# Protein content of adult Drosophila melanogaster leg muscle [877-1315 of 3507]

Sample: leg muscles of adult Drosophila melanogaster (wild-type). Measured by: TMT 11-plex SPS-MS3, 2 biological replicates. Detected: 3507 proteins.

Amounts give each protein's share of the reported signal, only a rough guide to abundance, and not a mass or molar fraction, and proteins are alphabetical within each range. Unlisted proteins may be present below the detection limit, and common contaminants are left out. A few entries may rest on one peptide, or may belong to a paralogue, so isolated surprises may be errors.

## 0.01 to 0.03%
15010468 (Haloacid dehalogenase-like hydrolase domain-containing protein 2)
38C.55 (Lysosomal Pro-X carboxypeptidase)
A0A1B2AIW6 (GEO09622p1)
A0A1B2AJ59 (GEO10156p1)
A0A1B2AJQ1 (GEO13363p1)
A0A1B2AJV1 (GEO07409p1)
A0A1B2AJW2 (GEO07171p1)
A0A1B2AJY5 (GEO01114p1)
A0A1B2AKF1 (GEO09347p1)
A0A1B2AL12 (GEO11434p1)
A0A1B3Q3N5 (GEO07404p1)
A9UNH6 (RE06041p)
ABCB7-RB (Iron-sulfur clusters transporter ABCB7, mitochondrial)
Acsx3 (Acyl-CoA synthetase X3)
AdSL (Adenylosuccinate lyase)
AGO1 (Argonaute protein)
Agpat3 (1-Acylglycerol-3-phosphate O-acyltransferase 3, isoform A)
Aldh7A1 (aldehyde dehydrogenase (NAD(+)))
Amy-p (Alpha-amylase)
Ance-3 (Angiotensin-converting enzyme)
AOX1 (Aldehyde oxidase 1)
AP-2mu (Adaptor protein complex 2, mu subunit, isoform A)
ApepP (Aminopeptidase P)
Apt1 (palmitoyl-protein hydrolase)
AQP (Aquaporin)
Ar4 (LD24696p)
Arp53D (AT26678p)
Ars2 (Arsenic resistance protein 2, isoform E)
Atox1 (Antioxidant 1 copper chaperone, isoform A)
ATPsynE (9 kD basic protein)
ATPsynG (ATP synthase, subunit G, isoform A)
b (Black, isoform C)
B0LUZ3 (Drosomycin 5)
B5RIJ9 (FI02875p)
baf (Barrier to autointegration factor, isoform B)
BcDNA:RE30174 (CG16985 protein)
BcDNA:RE63412 (E2 ubiquitin-conjugating enzyme)
bel-RB (RNA helicase)
ben (Bendless, isoform B)
BEST:GH25016 (RE42475p)
BG:DS01759.2 (Uncharacterized protein, isoform A)
BG:DS06874.7 (Uncharacterized protein)
blp (Black pearl, isoform B)
bol (Boule, isoform F)
BomBc3 (Bomanin bicipital 3, isoform A)
brp (Bruchpilot, isoform J)
bur (Burgundy, isoform B)
C1C535 (MIP06286p)
Ca-Ma2d (Ca[2+] channel Muscle-specific alpha2/delta subunit, isoform A)
CalpB (Calpain-B, isoform B)
CanA1 (Serine/threonine-protein phosphatase)
CanB2 (Calcineurin B2, isoform B)
Cand1 (Cullin-associated and neddylation-dissociated 1, isoform B)
Capr (Caprin, isoform B)
caz (Cabeza, isoform D)
CC4 (Uncharacterized protein, isoform B)
Cchl (Cytochrome c heme lyase)
Cdc42 (Cdc42, isoform C)
Cep164 (Centrosomal protein 164, isoform A)
CG10512 (GH06154p)
CG1055 (Smallish, isoform F)
CG10623 (CG10623 protein)
CG1140-RB (Succinyl-CoA:3-ketoacid-coenzyme A transferase)
CG11981 (Proteasome subunit beta)
CG12117 (Sepiapterin reductase)
CG13495-RA (Gustatory receptor)
CG13675 (CG13675 protein)
CG14546 (AT21302p)
CG15067-RA (RH32613p)
CG1681 (CG1681)
CG17323-RA (UDP-glucuronosyltransferase)
CG18512 (RE02049p)
CG18680 (Fatty acyl-CoA reductase)
CG2907 (Ketoreductase domain-containing protein)
CG30022;CG30023 (Persulfide dioxygenase ETHE1, mitochondrial)
CG30410 (ribose-5-phosphate isomerase)
CG30491;CG30495 (NADP-retinol dehydrogenase)
CG32068-RB (RH18256p)
CG32566 (Uncharacterized protein, isoform C)
CG33303-RA (Dolichyl-diphosphooligosaccharide--protein glycosyltransferase subunit 1)
CG3364 (GH17623p)
CG3566-RB (LP10562p)
CG4236 (CG4236-PA)
CG4446 (RE01687p)
CG5045 (ATP-dependent Clp protease proteolytic subunit)
CG5174 (RH27395p)
CG5822 (LP22840p)
CG6707-RB (Phosphatidylinositol-4,5-bisphosphate 4-phosphatase)
CG6972 (RH25557p)
CG7639 (LD18146p)
CG8192 (LD06965p)
CG8768 (CG8768 protein)
CG9112 (Reticulocalbin-3)
CG9156 (Serine/threonine-protein phosphatase)
CG9416-PA (FXNA-like protease)
CG9917-RA (GM03616p)
CG9928 (RH70154p)
CheA7a-RA (MIP14068p)
chic (Profilin)
Chmp1 (Charged multivesicular body protein 1, isoform A)
CHMP2B (Charged multivesicular body protein 2b)
Chro (Chromator, isoform A)
CkIalpha (Casein kinase ialpha, isoform D)
Clic (Chloride intracellular channel Clic)
cmb (Combover, isoform A)
Coprox (Coproporphyrinogen oxidase, isoform B)
Coq8 (Coenzyme Q8)
Cortactin (Cortactin, isoform A)
COX7AL2 (Cytochrome c oxidase subunit 7A-like 2, isoform A)
cpo (Couch potato, isoform O)
Cpr92F (Cuticular protein 92F)
crim (UPAR/Ly6 domain-containing protein crim)
CT14806 (Carboxypeptidase)
CT24026 (Alpha-galactosidase)
CtsB1 (Cathepsin B1, isoform A)
Cul2 (Cullin 2, isoform A)
Cyp6a17 (Cytochrome P450-6a17, isoform B)
cyp6a2 (Cytochrome P450)
Cyp6a23 (Uncharacterized protein Cyp6a23)
Cyp9f2 (Cyp9f2)
D2hgdh (D-2-hydroxyglutarate dehydrogenase, mitochondrial)
Dbp80 (Dead box protein 80, isoform E)
Ddc-RC (Aromatic-L-amino-acid decarboxylase)
Dip-C (Dipeptidase C, isoform A)
Dmel\CG10467 (Aldose 1-epimerase)
Dmel\CG10562 (GH10454p)
Dmel\CG10680 (RH02620p)
Dmel\CG1105 (LD44267p)
Dmel\CG11200 (Carbonyl reductase, isoform A)
Dmel\CG11334 (Methylthioribose-1-phosphate isomerase)
Dmel\CG11400 (GH01142p)
Dmel\CG12279 (Sulfurtransferase)
Dmel\CG13833 (Short-chain dehydrogenase/reductase 3)
Dmel\CG14688 (Phytanoyl-CoA dioxygenase domain containing 1)
Dmel\CG14961 (Uncharacterized protein)
Dmel\CG15343 (pyridoxal 5'-phosphate synthase)
Dmel\CG1635 (LD44914p)
Dmel\CG1774 (GH08048p)
Dmel\CG18067 (Uncharacterized protein, isoform A)
Dmel\CG1943 (GEO05313p1)
Dmel\CG2004 (LD10016p)
Dmel\CG2010 (F-box involved in polyQ pathogenesis, isoform A)
Dmel\CG30373 (GEO08456p1)
Dmel\CG31676 (GEO08323p1)
Dmel\CG4115 (LD12305p)
Dmel\CG42258 (Uncharacterized protein, isoform C)
Dmel\CG42813 (Uridine diphosphate glucose pyrophosphatase NUDT14)
Dmel\CG4390 (S-formylglutathione hydrolase)
Dmel\CG4752 (FI03324p)
Dmel\CG4829 (Uncharacterized protein, isoform E)
Dmel\CG4972 (Nicalin)
Dmel\CG5001 (FI02090p)
Dmel\CG5045 (ATP-dependent Clp protease proteolytic subunit)
Dmel\CG5068 (Protein phosphatase methylesterase 1)
Dmel\CG5377 (FI07666p)
Dmel\CG5554 (Thioredoxin-related transmembrane protein 1)
Dmel\CG5567 (FI11325p)
Dmel\CG5886 (GH01188p)
Dmel\CG6329 (Protein quiver)
Dmel\CG6726 (N-acyl-aliphatic-L-amino acid amidohydrolase)
Dmel\CG7695 (GEO10850p1)
Dmel\CG7781 (GEO08076p1)
Dmel\CG7966 (Methanethiol oxidase)
Dmel\CG8066 (GEO08281p1)
Dmel\CG8149 (LD31448p)
Dmel\CG8187 (LD35843p)
Dmel\CG8531 (LD27406p)
Dmel\CG8635 (Uncharacterized protein, isoform B)
Dmel\CG9360 (RH17287p)
Dmel\CG9512 (GH11762p)
Dmel\CG9775 (RE74585p)
dMEMO (Protein MEMO1)
DmTOM1 (GH05942p)
Doa (Darkener of apricot, isoform R)
dp22 (PRA1 family protein)
Drsl4 (Dro4 protein)
Ect4 (Ectoderm-expressed 4, isoform D)
Eglp4 (Entomoglyceroporin 4, isoform A)
eIF-2beta-RA (Eukaryotic translation initiation factor 2 subunit 2)
eIF3j (Eukaryotic translation initiation factor 3 subunit J)
eIF4G2 (SD03848p)
emb (Embargoed, isoform B)
EMC1 (ER membrane protein complex 1, isoform A)
EMC8-9 (SD01117p)
emp (Scavenger receptor class B member 1)
eRF1 (Eukaryotic translation release factor 1, isoform H)
eRF3 (Eukaryotic translation release factor 3, isoform C)
ergic53 (Ergic53, isoform A)
Fas2 (Fasciclin 2, isoform G)
Fatp1 (Fatty acid (Long chain) transport protein, isoform A)
fbp (Fructose-1,6-bisphosphatase)
Fib-RA (rRNA 2'-O-methyltransferase fibrillarin)
Fmr1 (Fmr1, isoform G)
fray (Ste20-like protein kinase)
Fundc1 (RE45833p)
Gad1 (Glutamic acid decarboxylase 1, isoform D)
gag (Gag protein)
Gale (UDP-galactose 4'-epimerase, isoform B)
gammaCop-RA (Coatomer subunit gamma)
Gbp2 (GH14572p)
gfzf (GST-containing FLYWCH zinc-finger protein)
Glo1 (Glyoxalase 1)
glob1 (GEO09476p1)
GLS (Glutaminase, isoform C)
GNBP3-RA (LP12732p)
GstD10 (Glutathione S transferase D10, isoform A)
GstD9-RA (AT21115p)
GstE1 (GH14654p)
GstE11 (Glutathione S transferase E11, isoform A)
GstE13 (Glutathione S transferase E13, isoform A)
GstE7 (LD04004p)
HDC15078 (HDC15078)
Hel25E (Helicase at 25E, isoform D)
HemK1 (SD04586p)
His3.3A (H3L-like histone)
Hmu (Adipocyte plasma membrane-associated protein Hemomucin)
hoip (Hoi-polloi, isoform B)
Hrb27C (Heterogeneous nuclear ribonucleoprotein at 27C, isoform D)
Hrb87F (Heterogeneous nuclear ribonucleoprotein at 87F, isoform C)
Hrs-RB (Hepatocyte growth factor-regulated tyrosine kinase substrate)
Idgf3 (Imaginal disc growth factor 3, isoform D)
igl (GEO06276p1)
Imp (IGF-II mRNA-binding protein, isoform K)
ImpL3 (L-lactate dehydrogenase)
Inx2 (Innexin)
IRSp53 (Insulin receptor substrate 53 kDa, isoform A)
jdp-RB (J domain-containing protein)
Jupiter-RD (FI07631p)
koi (Klaroid, isoform B)
Kr-h2 (Kruppel homolog 2, isoform C)
l(2)tid (Lethal (2) tumorous imaginal discs, isoform D)
l(2)tid-RB (DnaJ homolog l(2)tid, mitochondrial)
larp (La related protein, isoform G)
LD24471 (LD24471p)
lic (Licorne)
Lis-1 (Lissencephaly-1 homolog)
Lnpk (Endoplasmic reticulum junction formation protein lunapark)
Lon (Lon protease homolog, mitochondrial)
Lpin (Lipin, isoform G)
Mal-A5 (alpha-glucosidase)
MAP1A (Methionine aminopeptidase)
mbf1 (Multiprotein Bridging Factor 1)
Met75Cb-RA (GH08412p)
mge (Mitochondrial import receptor subunit TOM22 homolog)
mgl (Megalin, isoform A)
mIF2 (RE37995p)
Moca-cyp (Peptidylprolyl cis-trans isomerase)
mRpL28 (Large ribosomal subunit protein bL28m)
mRpL38 (Mitochondrial ribosomal protein L38)
mRpL44 (LD10028p)
mRpS22 (GH07821p)
mRpS29 (Small ribosomal subunit protein mS29)
mRpS30 (GH05406p)
mRpS31 (Mitochondrial ribosomal protein S31)
mRpS9 (Mitochondrial ribosomal protein S9)
Msr-110 (Msr-110, isoform C)
MtnA (Metallothionein A, isoform B)
Mtx2 (LD33138p)
mub (Mushroom-body expressed, isoform I)
Nacalpha (Nascent polypeptide associated complex protein alpha subunit, isoform D)
nad3 (NADH-ubiquinone oxidoreductase chain 3)
ND-18 (NADH dehydrogenase [ubiquinone] iron-sulfur protein 4, mitochondrial)
ND-20 (Probable NADH dehydrogenase [ubiquinone] iron-sulfur protein 7, mitochondrial)
ND-B14 (NADH dehydrogenase (Ubiquinone) B14 subunit, isoform A)
ND-B14.5B (NADH dehydrogenase [ubiquinone] 1 subunit C2)
ND-B14.7 (NADH dehydrogenase (Ubiquinone) B14.7 subunit)
ND-B15 (NADH dehydrogenase (Ubiquinone) B15 subunit)
NdufV3 (NADH:ubiquinone oxidoreductase subunit V3)
nec (GH10112p)
Nedd8 (Nedd8, isoform B)
Nmdmc (NAD-dependent methylenetetrahydrofolate dehydrogenase, isoform C)
nonA (No on or off transient A, isoform D)
NP15.6 (NADH dehydrogenase [ubiquinone] 1 beta subcomplex subunit 11, mitochondrial)
Npc2g (RE56164p)
Npc2h (GEO08227p1)
Nrt (Neurotactin, isoform C)
NTPase (NTPase, isoform F)
nudC (Nuclear migration protein nudC)
Obp56e (Odorant-binding protein 56e)
Obp56g (IP01903p)
ORF (ORF)
Osbp (Oxysterol-binding protein)
oya (Guanylate kinase)
p47 (GH01724p)
pain (Painless, isoform B)
PAPLA1 (Phosphatidic acid phospholipase A1, isoform D)
Pdk (Pyruvate dehydrogenase kinase, isoform D)
Pebp1 (LP12095p)
Pfdn1 (GEO07746p1)
Pfdn5 (Prefoldin 5, isoform B)
Pfdn6 (Probable prefoldin subunit 6)
Pgd (6-phosphogluconate dehydrogenase, decarboxylating)
PhKgamma (phosphorylase kinase)
pix (Protein Pixie)
Pkc98E (Protein kinase C)
POLDIP2 (GH11824p)
Pp1alpha-96A (Serine/threonine-protein phosphatase)
PpD3 (protein-serine/threonine phosphatase)
Prat2 (Amidophosphoribosyltransferase)
Prosbeta5 (Proteasome subunit beta)
Prx6a (1-Cys peroxiredoxin)
Psi (P-element somatic inhibitor, isoform C)
Ptp36E (Protein tyrosine phosphatase 36E, isoform A)
Pur-alpha (LD15002p)
pyd3 (LD13390p)
Q5U0W4 (GM06787p)
Q6IDH1 (Aminopeptidase)
Q6NNT8 (Kinesin-like protein)
Qsox1 (Sulfhydryl oxidase)
Rab10 (LD39986p)
Rab2 (Ras-related protein Rab-2)
Rab5 (Ras-related protein Rab5)
Rab8 (LD44762p)
Rac2 (Rac2, isoform B)
Rad23 (UV excision repair protein RAD23)
Rbcn-3A (Uncharacterized protein DmX)
Rbcn-3B (CG17766)
Ref1 (LD24793p)
RFeSP (Cytochrome b-c1 complex subunit Rieske, mitochondrial)
RFeSP-RA (FI20123p1)
Rheb (Uncharacterized protein Rheb)
rl-RB (Mitogen-activated protein kinase)
RpL10 (Ribosomal protein L10, isoform E)
RpL10Ab (Large ribosomal subunit protein uL1)
RpL12 (Large ribosomal subunit protein uL11)
RpL13A (Ribosomal protein L13A, isoform C)
RpL15 (Ribosomal protein L15)
RpL17A (Large ribosomal subunit protein uL14)
RpL18 (Ribosomal protein L18, isoform B)
RpL21 (Large ribosomal subunit protein eL21)
RpL24 (Large ribosomal subunit protein eL24)
RpL34b (Large ribosomal subunit protein eL34)
RpL35A (Large ribosomal subunit protein eL33)
RpL36 (60S ribosomal protein L36)
RpL37a (Ribosomal protein L37)
RpLP1 (Ribosomal protein LP1, isoform B)
Rpn13 (Regulatory particle non-ATPase 13, isoform G)
RPS11 (Ribosomal protein S11)
RpS14b (GEO12513p1)
RpS15 (Ribosomal protein S15, isoform B)
RpS28b (Small ribosomal subunit protein eS28)
RpS29 (Small ribosomal subunit protein uS14)
RpS5a (Ribosomal protein S5a, isoform B)
Rpt3R (AT28212p)
Rpt6R (Regulatory particle triple-A ATPase 6-related)
Sar1 (small monomeric GTPase)
sas (Stranded at second, isoform D)
Sc2-RA (FI06688p)
Sccpdh2 (RH49330p)
scf (Supercoiling factor variant A)
Sec16 (Secretory 16, isoform E)
Sec23 (Protein transport protein SEC23)
Sec61beta (Protein transport protein Sec61 subunit beta)
SF2 (LD40489p)
SkpA (GEO01111p1)
SkpB (GEO01805p1)
SmydA-1 (GH11294p)
Snap24 (Synaptosomal-associated protein)
SNF4Agamma (FI14001p1)
sni (LD36273p)
Snx3 (Sorting nexin-3)
Sord1 (Sorbitol dehydrogenase)
Sord2 (Sorbitol dehydrogenase)
SPARC (BM-40)
Spg7 (EG:100G10.7 protein)
Sph242 (Phenoloxidase-activating factor 2)
sqd (Squid, isoform E)
Src42A-RB (Tyrosine-protein kinase)
Srlp (LP03547p)
Srp72 (Signal recognition particle subunit SRP72)
ssp7 (GEO09608p1)
Stim-RA (HL01465p)
stv (Starvin, isoform F)
Svil (Supervillin, isoform AE)
sw-RK (RH20911p)
Syb (GEO12465p1)
Syx1A (Syntaxin 1A, isoform C)
tacc (Transforming acidic coiled-coil protein, isoform K)
Tapdelta (Translocon-associated protein subunit delta)
Targ2 (GH17661p)
teq (Tequila, isoform G)
Traf6 (TNF-receptor-associated factor 2)
trc (Tricornered, isoform B)
Tsp42Ea (Tetraspanin)
Tsp42Ee (Tetraspanin)
Uba2 (Ubiquitin-like protein activating enzyme)
Ubqn (Ubiquilin-like protein)
Uch (Ubiquitin carboxyl-terminal hydrolase)
Uch-L5 (Ubiquitin carboxyl-terminal hydrolase)
Ude (Uracil-DNA degrading factor, isoform B)
uex (Unextended protein)
Ugt302C1 (GM04645p)
unc-45 (SD10334p)
Updo (Uroporphyrinogen decarboxylase)
UQCR-11 (Cytochrome b-c1 complex subunit 6)
Uros1 (Uroporphyrinogen-III synthase)
Usp2 (Ubiquitin specific protease 2, isoform H)
Usp7 (Ubiquitin-specific protease 7, isoform C)
Vha100-1 (V-type proton ATPase subunit a)
Vha13 (V-type proton ATPase subunit G)
Vha36-3 (Vacuolar H[+] ATPase 36kD subunit 3, isoform C)
vig2 (Vig2, isoform B)
Vps2 (RH72336p)
Vps29 (Vacuolar protein sorting-associated protein 29)
Vps35 (Vacuolar protein sorting-associated protein 35)
wdb (Serine/threonine protein phosphatase 2A regulatory subunit)
wrd (Serine/threonine protein phosphatase 2A regulatory subunit)

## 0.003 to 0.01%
AdenoK (LP07155p)
bcn92 (Bcn92-RA)
cact (Cactus, isoform E)
CG14661 (IP07792p)
CG17041 (IP18102p)
Cpr50Cb (Cuticular protein 50Cb)
Dmel\CG10098 (LD30995p)
Dmel\CG12171 (RE01652p)
Dmel\CG18547 (IP11040p)
Dmel\CG30197 (GEO08105p1)
Dmel\CG3702 (LP05054p)
Dmel\CG5958 (MIP26555p1)
Dmel\CG8128 (FI03680p)
Ect3 (Beta-galactosidase)
EG:103E12.2 (EG:103E12.2 protein)
faf (Fat facets, isoform D)
Fdx2 (Adrenodoxin-like protein 2, mitochondrial)
G6pd (Glucose-6-phosphate 1-dehydrogenase)
Gs1l (GS1-like, isoform B)
Gtp-bp-RA (FI05231p)
Had1 (L-gulonate 3-dehydrogenase)
IscU (Iron-sulfur cluster assembly enzyme IscU)
Jheh3 (Epoxide hydrolase)
MetRS (Methionine--tRNA ligase, cytoplasmic)
Pgm2a (Phosphomannomutase 45A)
sds22 (GH07711p)
Snx6 (Sorting nexin)
sqh (CG3595)
su(r) (Dihydropyrimidine dehydrogenase)
TrpRS (Tryptophanyl-tRNA synthetase)
UQCR-6.4 (GEO11443p1)
Wdfy2 (LD41958p)